Protein content of human MDA-MB-231 breast cancer cells grown as monolayers in DMEM (1 to 256 of 3593)

MDA-MB-231 is a triple-negative human breast adenocarcinoma cell line with a mesenchymal-like, invasive character. The cells were grown as 2D monolayers in conventional DMEM, and whole-cell protein was measured by label-free mass spectrometry.

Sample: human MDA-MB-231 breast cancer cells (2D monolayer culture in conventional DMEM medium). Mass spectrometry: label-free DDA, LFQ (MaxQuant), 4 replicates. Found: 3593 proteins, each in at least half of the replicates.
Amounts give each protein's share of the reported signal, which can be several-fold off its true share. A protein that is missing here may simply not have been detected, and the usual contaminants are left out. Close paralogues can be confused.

Gene name,Protein id,Protein,Share (%),Detected in
H2AC11/H2AC6/H2AC7,P0C0S8,Histone H2A type 1,5.4,4/4
ACTG1,P63261,"Actin, cytoplasmic 2",4.1,4/4
H2bc4/H2bc9/Hist1h2bp/…,Q6ZWY9,Histone H2B type 1-C/E/G,3.1,4/4
EEF1A1/EEF1A1P5,P68104,Elongation factor 1-alpha 1,1.7,4/4
Ywhae,P62259,14-3-3 protein epsilon,1.7,4/4
TUBB4B,P68371,Tubulin beta-4B chain,1.7,4/4
VIM,P08670,Vimentin,1.6,4/4
H4C1,P62805,Histone H4,1.4,4/4
ANXA2/ANXA2P2,P07355,Annexin A2,1.1,4/4
H3-3a,P84244,Histone H3.3,1.1,4/4
TUBB8,Q3ZCM7,Tubulin beta-8 chain,1.1,4/4
ENO1,P06733,Alpha-enolase,1.1,4/4
GAPDH,P04406,Glyceraldehyde-3-phosphate dehydrogenase,1,4/4
TUBA1B,P68363,Tubulin alpha-1B chain,1,4/4
PKM,P14618,Pyruvate kinase PKM,0.99,4/4
RPS27A,P62979,Ubiquitin-ribosomal protein eS31 fusion protein,0.86,4/4
S100A6,P06703,Protein S100-A6,0.8,4/4
YWHAZ,P63104,14-3-3 protein zeta/delta,0.73,4/4
TUBB,Q7JJU6,Tubulin beta chain,0.71,4/4
LDHA,P00338,L-lactate dehydrogenase A chain,0.68,4/4
ANXA5,P08758,Annexin A5,0.64,4/4
TPI1,P60175,Triosephosphate isomerase,0.6,4/4
PFN1,P07737,Profilin-1,0.58,4/4
PLOD2,O00469,"Procollagen-lysine,2-oxoglutarate 5-dioxygenase 2",0.57,4/4
PPIA,P62937,Peptidyl-prolyl cis-trans isomerase A,0.57,4/4
CFL1,P23528,Cofilin-1,0.56,4/4
HSD17B10,Q99714,3-hydroxyacyl-CoA dehydrogenase type-2,0.46,4/4
LGALS1,P09382,Galectin-1,0.44,4/4
ANXA1,P04083,Annexin A1,0.42,4/4
HSPA8,P11142,Heat shock cognate 71 kDa protein,0.41,4/4
HSP90AB1,P08238,Heat shock protein HSP 90-beta,0.4,4/4
NPM1,P06748,Nucleophosmin,0.39,4/4
ACTN4,O43707,Alpha-actinin-4,0.39,4/4
CTSD,P07339,Cathepsin D,0.38,4/4
CSE1L,P55060,Exportin-2,0.36,4/4
H1-4/H1-3,P10412,Histone H1.4,0.36,4/4
CALR,P27797,Calreticulin,0.36,4/4
PGAM1,P18669,Phosphoglycerate mutase 1,0.35,4/4
CLIC1,O00299,Chloride intracellular channel protein 1,0.33,4/4
DNAJA1,P31689,DnaJ homolog subfamily A member 1,0.33,4/4
MYL6,P60660,Myosin light polypeptide 6,0.32,4/4
TAGLN2,P37802,Transgelin-2,0.29,4/4
HNRNPH1,P31943,Heterogeneous nuclear ribonucleoprotein H,0.28,4/4
KRT8,P05787,"Keratin, type II cytoskeletal 8",0.27,4/4
MYH9,P35579,Myosin-9,0.27,4/4
CAV1,Q03135,Caveolin-1,0.27,4/4
FLNB,O75369,Filamin-B,0.27,4/4
LDHB,P07195,L-lactate dehydrogenase B chain,0.26,4/4
S100A4,P26447,Protein S100-A4,0.26,4/4
S100A11,P31949,Protein S100-A11,0.25,4/4
HNRNPU,Q00839,Heterogeneous nuclear ribonucleoprotein U,0.24,4/4
EIF3D,O15371,Eukaryotic translation initiation factor 3 subunit D,0.24,4/4
PGK1,A5A6K4,Phosphoglycerate kinase 1,0.23,4/4
YWHAQ,P27348,14-3-3 protein theta,0.23,4/4
TXN,P10599,Thioredoxin,0.23,4/4
TUBB6,Q9BUF5,Tubulin beta-6 chain,0.23,4/4
YWHAB,P31946,14-3-3 protein beta/alpha,0.23,4/4
LMNA,P02545,Prelamin-A/C,0.23,4/4
SOD1,P00441,Superoxide dismutase [Cu-Zn],0.22,4/4
NNT,Q13423,"NAD(P) transhydrogenase, mitochondrial",0.22,4/4
ALDOA,P04075,Fructose-bisphosphate aldolase A,0.22,4/4
RPS3,P23396,Small ribosomal subunit protein uS3,0.21,4/4
KRT19,P08727,"Keratin, type I cytoskeletal 19",0.21,4/4
S100A10,P60903,Protein S100-A10,0.2,4/4
HSP90B1,P14625,Endoplasmin,0.2,4/4
MSN,P26038,Moesin,0.2,4/4
Arf1,P84079,ADP-ribosylation factor 1,0.2,4/4
KRT18,P05783,"Keratin, type I cytoskeletal 18",0.2,4/4
HNRNPA1,A5A6H4,Heterogeneous nuclear ribonucleoprotein A1,0.2,4/4
EEF2,P13639,Elongation factor 2,0.2,4/4
HNRNPA2B1,P22626,Heterogeneous nuclear ribonucleoproteins A2/B1,0.18,4/4
TUBA1A,A5A6J1,Tubulin alpha-1A chain,0.18,4/4
SAE1,Q9UBE0,SUMO-activating enzyme subunit 1,0.18,4/4
SEPTIN9,Q9UHD8,Septin-9,0.18,4/4
ARHGDIA,P52565,Rho GDP-dissociation inhibitor 1,0.17,4/4
VCP,P55072,Transitional endoplasmic reticulum ATPase,0.17,4/4
FLNA,P21333,Filamin-A,0.17,4/4
EIF5A/EIF5AL1,P63241,Eukaryotic translation initiation factor 5A-1,0.17,4/4
PRDX2,P32119,Peroxiredoxin-2,0.17,4/4
SUPT16H,Q9Y5B9,FACT complex subunit SPT16,0.17,4/4
RPS5,P46782,Small ribosomal subunit protein uS7,0.16,4/4
TRMT112,Q9UI30,Multifunctional methyltransferase subunit TRM112-like protein,0.16,4/4
H2BC21/H2BC3/H2BC17/…,Q16778,Histone H2B type 2-E,0.16,2/4
TPM4,P67936,Tropomyosin alpha-4 chain,0.16,4/4
GSTP1,P09211,Glutathione S-transferase P,0.16,4/4
SFN,P31947,14-3-3 protein sigma,0.16,4/4
EEF1B2,P24534,Elongation factor 1-beta,0.16,4/4
NDUFA10,O95299,"NADH dehydrogenase [ubiquinone] 1 alpha subcomplex subunit 10, mitochondrial",0.15,3/4
HSP90AA1,P07900,Heat shock protein HSP 90-alpha,0.15,4/4
RPS26,P61251,Small ribosomal subunit protein eS26,0.15,4/4
ZC3H15,Q8WU90,Zinc finger CCCH domain-containing protein 15,0.15,4/4
CLTC,Q00610,Clathrin heavy chain 1,0.15,4/4
RPS7,P62081,Small ribosomal subunit protein eS7,0.15,4/4
AHNAK,Q09666,Neuroblast differentiation-associated protein AHNAK,0.15,4/4
MYL12A/MYL12B,P19105,Myosin regulatory light chain 12A,0.14,4/4
Hnrnpk,P61979,Heterogeneous nuclear ribonucleoprotein K,0.14,4/4
PDIA3,P30101,Protein disulfide-isomerase A3,0.14,4/4
SLC25A6,P12236,ADP/ATP translocase 3,0.14,4/4
HSPB1,P04792,Heat shock protein beta-1,0.14,4/4
H3-7,Q5TEC6,Histone H3-7,0.14,4/4
CAPNS1,P04632,Calpain small subunit 1,0.14,4/4
RPS4X,P62704,Small ribosomal subunit protein eS4,0.14,4/4
SRP72,O76094,Signal recognition particle subunit SRP72,0.14,4/4
RPS13,P62277,Small ribosomal subunit protein uS15,0.13,4/4
NME2/NME2P1,P22392,Nucleoside diphosphate kinase B,0.13,4/4
PRDX1,Q06830,Peroxiredoxin-1,0.13,4/4
RPL8,P62917,Large ribosomal subunit protein uL2,0.13,4/4
FASN,P49327,Fatty acid synthase,0.13,4/4
ACTN1,P12814,Alpha-actinin-1,0.13,4/4
EEF1D,P29692,Elongation factor 1-delta,0.13,4/4
PTPN14,Q15678,Tyrosine-protein phosphatase non-receptor type 14,0.13,4/4
RAN,P62825,GTP-binding nuclear protein Ran,0.13,4/4
RPL10,P27635,Large ribosomal subunit protein uL16,0.13,4/4
UBA1,P22314,Ubiquitin-like modifier-activating enzyme 1,0.12,4/4
PTBP1,P26599,Polypyrimidine tract-binding protein 1,0.12,4/4
MDH2,P40926,"Malate dehydrogenase, mitochondrial",0.12,4/4
RAB1B,Q9H0U4,Ras-related protein Rab-1B,0.12,4/4
KRT7,P08729,"Keratin, type II cytoskeletal 7",0.12,4/4
TKT,P29401,Transketolase,0.12,4/4
B2M,P61769,Beta-2-microglobulin,0.12,4/4
Rpsa,P14206,Small ribosomal subunit protein uS2,0.12,4/4
HSPA5,P11021,Endoplasmic reticulum chaperone BiP,0.12,4/4
MIF,P14174,Macrophage migration inhibitory factor,0.12,4/4
EEF1G,P26641,Elongation factor 1-gamma,0.11,4/4
SET/SETSIP,Q01105,Protein SET,0.11,4/4
Calm2,P0DP30,Calmodulin-2,0.11,4/4
STMN1,P16949,Stathmin,0.11,4/4
CSTB,P04080,Cystatin-B,0.11,4/4
NAP1L1,P55209,Nucleosome assembly protein 1-like 1,0.11,4/4
CAP1,Q01518,Adenylyl cyclase-associated protein 1,0.11,4/4
ACAT2,Q9BWD1,"Acetyl-CoA acetyltransferase, cytosolic",0.11,4/4
YWHAG,P61981,14-3-3 protein gamma,0.1,4/4
PLEC,Q15149,Plectin,0.1,4/4
TUBA1C,Q9BQE3,Tubulin alpha-1C chain,0.1,4/4
EIF4A1,P60842,Eukaryotic initiation factor 4A-I,0.1,4/4
GDI2,P50395,Rab GDP dissociation inhibitor beta,0.1,4/4
HNRNPD,Q14103,Heterogeneous nuclear ribonucleoprotein D0,0.1,4/4
RAB6A,P20340,Ras-related protein Rab-6A,0.1,4/4
PEBP1,P30086,Phosphatidylethanolamine-binding protein 1,0.1,4/4
ATP5F1B,P06576,"ATP synthase F(1) complex subunit beta, mitochondrial",0.1,4/4
ACLY,P53396,ATP-citrate synthase,0.1,4/4
RPL3,P39023,Large ribosomal subunit protein uL3,0.099,4/4
TGM2,P21980,Protein-glutamine gamma-glutamyltransferase 2,0.099,4/4
DPYSL2,Q16555,Dihydropyrimidinase-related protein 2,0.098,4/4
ANXA6,P08133,Annexin A6,0.098,4/4
SLC25A3,Q00325,Solute carrier family 25 member 3,0.097,4/4
SH3BGRL3,Q9H299,SH3 domain-binding glutamic acid-rich-like protein 3,0.097,4/4
TARS1,P26639,"Threonine--tRNA ligase 1, cytoplasmic",0.096,4/4
HSPD1,P10809,"60 kDa heat shock protein, mitochondrial",0.096,4/4
RPS3A,P61247,Small ribosomal subunit protein eS1,0.094,4/4
Slc25a5,P51881,ADP/ATP translocase 2,0.094,4/4
NCL,P19338,Nucleolin,0.094,4/4
GPI,P06744,Glucose-6-phosphate isomerase,0.093,4/4
CAPN2,P17655,Calpain-2 catalytic subunit,0.093,4/4
FKBP1A,P62942,Peptidyl-prolyl cis-trans isomerase FKBP1A,0.093,4/4
DSTN,P60981,Destrin,0.092,4/4
NPC2,P61916,NPC intracellular cholesterol transporter 2,0.092,4/4
ANXA4,P09525,Annexin A4,0.091,4/4
HNRNPC,P07910,Heterogeneous nuclear ribonucleoproteins C1/C2,0.09,4/4
KPNB1,Q14974,Importin subunit beta-1,0.089,4/4
ACTR3,P61158,Actin-related protein 3,0.088,4/4
PPP1R8,Q12972,Nuclear inhibitor of protein phosphatase 1,0.088,4/4
RPL30,Q76KA2,Large ribosomal subunit protein eL30,0.087,4/4
CANX,P27824,Calnexin,0.086,4/4
NPEPPS,P55786,Puromycin-sensitive aminopeptidase,0.086,4/4
PRDX6,P30041,Peroxiredoxin-6,0.086,4/4
CNN3,Q15417,Calponin-3,0.085,4/4
RPLP0/RPLP0P6,P05388,Large ribosomal subunit protein uL10,0.085,4/4
GSN,P06396,Gelsolin,0.084,4/4
VCL,P18206,Vinculin,0.084,4/4
WDR1,O75083,WD repeat-containing protein 1,0.083,4/4
RPS2,P15880,Small ribosomal subunit protein uS5,0.082,4/4
EIF6,P56537,Eukaryotic translation initiation factor 6,0.082,4/4
TUBB2A,Q13885,Tubulin beta-2A chain,0.081,4/4
CCT4,P50991,T-complex protein 1 subunit delta,0.081,4/4
HMGB1,P10103,High mobility group protein B1,0.081,4/4
RPL23,P62829,Large ribosomal subunit protein uL14,0.079,4/4
PCBP2,Q15366,Poly(rC)-binding protein 2,0.079,4/4
G6PD,P11413,Glucose-6-phosphate 1-dehydrogenase,0.079,4/4
PYGB,P11216,"Glycogen phosphorylase, brain form",0.078,4/4
STIP1,P31948,Stress-induced-phosphoprotein 1,0.078,4/4
HSPA1A/HSPA1B,P0DMV8,Heat shock 70 kDa protein 1A,0.078,4/4
CALU,O43852,Calumenin,0.078,4/4
PTMA,P01252,Prothymosin alpha,0.078,4/4
MACROH2A1,O75367,Core histone macro-H2A.1,0.077,4/4
RPS17,P08708,Small ribosomal subunit protein eS17,0.077,4/4
RPLP2,P05387,Large ribosomal subunit protein P2,0.077,4/4
GLO1,Q04760,Lactoylglutathione lyase,0.076,4/4
C1QBP,Q07021,"Complement component 1 Q subcomponent-binding protein, mitochondrial",0.076,4/4
PGD,P52209,"6-phosphogluconate dehydrogenase, decarboxylating",0.075,4/4
RPL4,P36578,Large ribosomal subunit protein uL4,0.075,4/4
Ube2n,P61089,Ubiquitin-conjugating enzyme E2 N,0.075,4/4
SPANXB1,Q9NS25,Sperm protein associated with the nucleus on the X chromosome B1,0.075,4/4
RNH1,P13489,Ribonuclease inhibitor,0.074,4/4
SUMO2/SUMO4,P61956,Small ubiquitin-related modifier 2,0.074,4/4
PCNA,P12004,Proliferating cell nuclear antigen,0.074,4/4
PARK7,Q99497,Parkinson disease protein 7,0.074,4/4
DDX39B,P60024,Spliceosome RNA helicase DDX39B,0.074,4/4
CYCS,P99999,Cytochrome c,0.073,4/4
MYH14,Q7Z406,Myosin-14,0.072,3/4
AP3B1,O00203,AP-3 complex subunit beta-1,0.072,4/4
PRDX3,P30048,"Thioredoxin-dependent peroxide reductase, mitochondrial",0.071,4/4
CCT2,P78371,T-complex protein 1 subunit beta,0.071,4/4
GANAB,Q14697,Neutral alpha-glucosidase AB,0.071,4/4
PPP1CA,P62136,Serine/threonine-protein phosphatase PP1-alpha catalytic subunit,0.071,4/4
ITGB1,P05556,Integrin beta-1,0.071,4/4
LASP1,Q14847,LIM and SH3 domain protein 1,0.07,4/4
VDAC1,P21796,Non-selective voltage-gated ion channel VDAC1,0.07,4/4
EZR,P15311,Ezrin,0.07,4/4
CAPG,P40121,Macrophage-capping protein,0.07,4/4
RPL6,Q02878,Large ribosomal subunit protein eL6,0.07,4/4
PPP2R1A,P30153,Serine/threonine-protein phosphatase 2A 65 kDa regulatory subunit A alpha isoform,0.069,4/4
RPS28,P62857,Small ribosomal subunit protein eS28,0.069,4/4
ANXA3,P12429,Annexin A3,0.069,4/4
RTN4,Q9NQC3,Reticulon-4,0.069,4/4
PRDX5,P30044,"Peroxiredoxin-5, mitochondrial",0.068,4/4
FDPS,P14324,Farnesyl pyrophosphate synthase,0.068,4/4
HSPA4,P34932,Heat shock 70 kDa protein 4,0.068,4/4
RPS16,P62249,Small ribosomal subunit protein uS9,0.068,4/4
EHD1,Q9H4M9,EH domain-containing protein 1,0.068,4/4
UBE2L3/UBE2L5,P68036,Ubiquitin-conjugating enzyme E2 L3,0.067,4/4
RACK1,P63243,Small ribosomal subunit protein RACK1,0.067,4/4
CCT5,P48643,T-complex protein 1 subunit epsilon,0.067,4/4
NAMPT,P43490,Nicotinamide phosphoribosyltransferase,0.067,4/4
P4HB,P07237,Protein disulfide-isomerase,0.067,4/4
RPL7,P18124,Large ribosomal subunit protein uL30,0.066,4/4
NIBAN2,Q96TA1,Protein Niban 2,0.065,4/4
ATP5F1A,P25705,"ATP synthase F(1) complex subunit alpha, mitochondrial",0.065,4/4
RPL10A,P62906,Large ribosomal subunit protein uL1,0.065,4/4
NDRG1,Q92597,Protein NDRG1,0.065,4/4
HNRNPM,P52272,Heterogeneous nuclear ribonucleoprotein M,0.064,4/4
PABPC1,P11940,Polyadenylate-binding protein 1,0.064,4/4
CCT8,P50990,T-complex protein 1 subunit theta,0.064,4/4
LMNB1,P20700,Lamin-B1,0.064,4/4
TLN1,Q9Y490,Talin-1,0.064,4/4
HNRNPH3,P31942,Heterogeneous nuclear ribonucleoprotein H3,0.064,4/4
PCBP1,Q15365,Poly(rC)-binding protein 1,0.064,4/4
HSPA9,P38646,"Stress-70 protein, mitochondrial",0.063,4/4
SERBP1,Q8NC51,SERPINE1 mRNA-binding protein 1,0.063,4/4
RPL22,P35268,Large ribosomal subunit protein eL22,0.063,4/4
CDC42,P60953,Cell division control protein 42 homolog,0.063,4/4
MATR3,P43243,Matrin-3,0.062,4/4
XRCC5,P13010,X-ray repair cross-complementing protein 5,0.062,4/4
RPL11,P62913,Large ribosomal subunit protein uL5,0.061,4/4
IQGAP1,P46940,Ras GTPase-activating-like protein IQGAP1,0.06,4/4
TMPO,P42166,"Lamina-associated polypeptide 2, isoform alpha",0.06,4/4
PLS3,P13797,Plastin-3,0.06,4/4
PRKCSH,P14314,Glucosidase 2 subunit beta,0.06,4/4
TMSB4X,P62328,Thymosin beta-4,0.06,3/4
AKR1B1,P15121,Aldo-keto reductase family 1 member B1,0.059,4/4
RPS14,P62263,Small ribosomal subunit protein uS11,0.058,4/4
PSMA7,O14818,Proteasome subunit alpha type-7,0.058,4/4
HADHA,P40939,"Trifunctional enzyme subunit alpha, mitochondrial",0.058,4/4
HNRNPF,P52597,Heterogeneous nuclear ribonucleoprotein F,0.058,4/4
PHB2,Q99623,Prohibitin-2,0.058,4/4
APEX1,P27695,DNA repair nuclease/redox regulator APEX1,0.057,4/4

Vimentin, annexins A1, A2 and A5, galectin-1, S100A4 and caveolin-1 are among the more abundant proteins, consistent with the mesenchymal character of this line. Values are each protein's share of the total measured signal, not absolute amounts. Keratin 8 is also detected.